Title: Srsf2 (Serine/arginine-rich splicing factor 2), Rattus norvegicus [Q6PDU1]

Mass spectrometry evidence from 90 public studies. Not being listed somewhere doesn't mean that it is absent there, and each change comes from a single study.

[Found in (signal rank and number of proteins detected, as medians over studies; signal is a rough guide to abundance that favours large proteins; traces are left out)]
• oligodendrocyte precursor cells | rank 130 of 3400 (1 study)
• cultured neuronal cells | rank 190 of 6300 (1 study)
• spleen | rank 140 of 2600 (1 study)
• testis | rank 190 of 3000 (4 studies, 110 to 270)
• lung | rank 300 of 5100 (3 studies, 250 to 420)
• ependymal cells | rank 240 of 1100 (1 study)
• kidney | rank 470 of 4000 (6 studies, 380 to 980)
• heart primordium | rank 670 of 7200 (1 study)
• nucleus accumbens | rank 620 of 5900 (2 studies, 420 to 810)
• glomerulus | rank 640 of 6200 (1 study)
• PC12 cells | rank 500 of 3600 (3 studies, 320 to 540)
• INS-1 cells | rank 600 of 5000 (1 study)
• submandibular gland | rank 580 of 4700 (1 study)
• cortical neurons | rank 490 of 3300 (2 studies, 310 to 670)
• kidney tubules | rank 660 of 5900 (1 study)
• bone marrow mesenchymal stromal cells | rank 750 of 7300 (1 study)
• INS-1 832/13 cells | rank 510 of 3200 (1 study)
• atrial cardiomyocytes | rank 600 of 4400 (1 study)
• RCS cells | rank 540 of 3400 (1 study)
• prostate | rank 580 of 3900 (1 study)
• bronchoalveolar lavage fluid | rank 330 of 1100 (1 study)
• periodontal ligament | rank 250 of 600 (1 study)
• primitive heart tube | rank 880 of 7100 (1 study)
• INS-1E cells | rank 890 of 6300 (2 studies, 300 to 1500)
• skeletal muscle | rank 600 of 2600 (2 studies, 460 to 750)
• cerebral cortex | rank 750 of 3900 (1 study)
• C6 cells | rank 450 of 1300 (1 study)
• thymus | rank 790 of 3800 (1 study)
• visual cortex | rank 560 of 1900 (1 study)
• cerebellum molecular layer | rank 940 of 5100 (1 study)
• NR8383 cells | rank 830 of 3600 (2 studies, 740 to 930)
• liver microtissues | rank 410 of 880 (1 study)
• heart ventricle | rank 650 of 2100 (1 study)
• colon | rank 620 of 1800 (1 study)
• brain | rank 900 of 3200 (9 studies, middle half 630 to 1100)
• astrocytes | rank 980 of 3700 (1 study)
• heart left ventricle | rank 950 of 3300 (2 studies, 880 to 1000)
• cardiomyocytes | rank 1000 of 4000 (3 studies, 280 to 1700)
• cerebellar white matter | rank 1200 of 4900 (1 study)
• primary hepatocytes | rank 810 of 2200 (1 study)
• spinal cord | rank 1200 of 4900 (3 studies, 820 to 1600)
• heart | rank 1100 of 4100 (10 studies, middle half 900 to 1500)
• frontal cortex | rank 1200 of 4800 (1 study)
• cardiomyocyte-neuron co-culture | rank 920 of 2500 (1 study)
• cardiac fibroblasts | rank 1000 of 2800 (1 study)
• hippocampus | rank 1300 of 4800 (7 studies, 610 to 3000)
• Sertoli cells | rank 1400 of 4400 (1 study)
• muscle | rank 830 of 1400 (1 study)
• spinal dorsal horn | rank 900 of 1700 (1 study)
• trigeminal ganglion | rank 1600 of 4800 (1 study)
• medial amygdala | rank 1600 of 4500 (1 study)
• liver | rank 1300 of 3000 (12 studies, middle half 810 to 1600)
• NR8383 macrophages | rank 890 of 1300 (1 study)
• left atrium | rank 1900 of 5600 (1 study)
• right atrium | rank 1900 of 5700 (1 study)
• spermatids | rank 1700 of 4200 (1 study)
• neocortex | rank 1500 of 3300 (1 study)
• spermatocytes | rank 1700 of 4300 (1 study)
• right ventricle | rank 1900 of 5300 (1 study)
• left ventricle | rank 1900 of 5400 (1 study)
• medial prefrontal cortex | rank 1800 of 4500 (1 study)
• neurointermediate lobe of pituitary | rank 4400 of 7400 (2 studies, 3600 to 5300)

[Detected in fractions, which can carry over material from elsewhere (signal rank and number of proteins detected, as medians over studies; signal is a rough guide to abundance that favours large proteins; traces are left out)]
• INS-1E cells, nucleus | rank 37 of 9300 (1 study)
• forebrain, nucleus | rank 16 of 850 (1 study)
• INS-1E cells, membranes | rank 660 of 9300 (1 study)
• BxPC-3 cells, extracellular vesicles (Homo sapiens with Rattus norvegicus) | rank 270 of 960 (1 study)
• PC12 cells, culture medium | rank 540 of 1900 (1 study)
• liver, microsomes | rank 1100 of 5400 (1 study)
• L6 myoblasts, membranes | rank 1800 of 6200 (1 study)

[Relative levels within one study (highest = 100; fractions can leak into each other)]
• spleen 100, testis 78, lung 54, liver 51, down to skeletal muscle 14
• testis 100, lung 51, kidney 49, skeletal muscle 29
• fractions of INS-1E cells: nucleus 100, whole 9, membranes 4, cytoplasm 1

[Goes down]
• 7-day myotubes vs undifferentiated myoblasts [membrane-enriched fraction of rat L6 myoblast cell line differentiated into myotubes]: 1.4× (n=3)
• VAMP7 knockout vs wild type [secreted proteins in the culture medium of rat PC12 cells]: 4× (n=3)
• 3D spheroid culture vs 2D monolayer culture [primary cells from DMBA-induced mammary tumours of female Wistar rats, expanded in culture]: 1.6× (n=5)

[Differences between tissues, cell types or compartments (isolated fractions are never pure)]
• cytoplasm vs total lysate [Rattus norvegicus INS-1E cells]: 11× lower (n=3)
• membrane fraction vs total lysate [Rattus norvegicus INS-1E cells]: 2.9× lower (n=3)
• nucleus vs total lysate [Rattus norvegicus INS-1E cells]: 10× higher (n=3)
• skeletal muscle vs liver, both fresh frozen [Rattus norvegicus]: 1.7× lower (n=4)
• leg muscle vs kidney [Rattus norvegicus]: 1.5× lower (n=4)
• testis vs liver, both fresh frozen [Rattus norvegicus]: 2.8× higher (n=4)
• testis vs kidney [Rattus norvegicus]: 2.1× higher (n=4)
• testis vs liver [Rattus norvegicus]: 1.7× higher (n=3)